# AKAP12 – A-kinase anchoring protein 12, Gallus gallus

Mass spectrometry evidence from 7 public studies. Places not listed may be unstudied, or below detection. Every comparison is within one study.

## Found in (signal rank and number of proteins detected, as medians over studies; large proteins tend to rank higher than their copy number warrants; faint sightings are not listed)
- skeletal muscle; no. 180 of 1000 (1 study)
- bursa of Fabricius (Gallus gallus with Reticuloendotheliosis virus); no. 430 of 5600 (1 study)
- midbrain; no. 500 of 5800 (1 study)
- brain; no. 680 of 6300 (1 study)
- chondrogenic micromass culture; no. 1100 of 5900 (1 study)

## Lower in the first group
- day 6 vs day 1 of chondrogenic culture — chondrogenic micromass cultures from chicken embryonic limb bud chondroprogenitor cells — 3.5x (n=3)

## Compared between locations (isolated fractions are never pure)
- migrasomes (collagen) vs cell body — Gallus gallus embryo cells — 3.4x higher (n=3)

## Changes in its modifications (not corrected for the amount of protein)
- S1733 phosphorylation (A0A1D5PLE4): cold storage at 16 °C for 1 day vs fresh — chicken embryos (blastoderm) — 1.9x higher (n=3)
- S1733 phosphorylation (A0A1D5PLE4): diapause (cold storage at 16 °C for about a week) vs fresh — chicken embryos (blastoderm) — 2.7x higher (n=3)
- S1733 phosphorylation (A0A1D5PLE4): 4 h incubation at 37.8 °C vs diapause — chicken embryos (blastoderm) — 1.6x lower (n=3)
- S527 phosphorylation (A0A1D5PLE4): 4 h incubation at 37.8 °C vs diapause — chicken embryos (blastoderm) — 1.4x lower (n=3)
- S528 phosphorylation (A0A1D5PLE4): cold storage at 16 °C for 1 day vs fresh — chicken embryos (blastoderm) — 1.5x higher (n=3)
- S528 phosphorylation (A0A1D5PLE4): diapause (cold storage at 16 °C for about a week) vs fresh — chicken embryos (blastoderm) — 1.9x higher (n=3)
- S528 phosphorylation (A0A1D5PLE4): 4 h incubation at 37.8 °C vs diapause — chicken embryos (blastoderm) — 1.6x lower (n=3)
- S723+S725 phosphorylation (A0A1D5PLE4): diapause (cold storage at 16 °C for about a week) vs fresh — chicken embryos (blastoderm) — 1.5x lower (n=3)
- S820 phosphorylation (A0A1D5PLE4): cold storage at 16 °C for 1 day vs fresh — chicken embryos (blastoderm) — 1.3x higher (n=3)
- S820 phosphorylation (A0A1D5PLE4): diapause (cold storage at 16 °C for about a week) vs fresh — chicken embryos (blastoderm) — 1.4x higher (n=3)
- S869 phosphorylation (A0A1D5PLE4): cold storage at 16 °C for 1 day vs fresh — chicken embryos (blastoderm) — 1.7x lower (n=3)
- S869 phosphorylation (A0A1D5PLE4): diapause (cold storage at 16 °C for about a week) vs fresh — chicken embryos (blastoderm) — 1.8x lower (n=3)
- S869 phosphorylation (A0A1D5PLE4): 4 h incubation at 37.8 °C vs diapause — chicken embryos (blastoderm) — 1.6x higher (n=3)
- T1231 phosphorylation (A0A1D5PLE4): 4 h incubation at 37.8 °C vs diapause — chicken embryos (blastoderm) — 1.4x lower (n=3)
- T466 phosphorylation (A0A1D5PLE4): diapause (cold storage at 16 °C for about a week) vs fresh — chicken embryos (blastoderm) — 1.7x higher (n=3)
- T466 phosphorylation (A0A1D5PLE4): 4 h incubation at 37.8 °C vs diapause — chicken embryos (blastoderm) — 1.6x lower (n=3)